Sus scrofa ATP11B Phospholipid-transporting ATPase

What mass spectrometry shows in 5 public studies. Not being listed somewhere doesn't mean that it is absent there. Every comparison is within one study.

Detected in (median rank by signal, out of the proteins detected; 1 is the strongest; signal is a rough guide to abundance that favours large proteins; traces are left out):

• ileal contents	#140 of 270 (1 study)
• anterior pituitary cells	#2100 of 6400 (1 study)
• granulosa cells	#2000 of 4300 (1 study)
• distal colon	#2000 of 3200 (1 study)
• pancreas	#3800 of 6000 (1 study)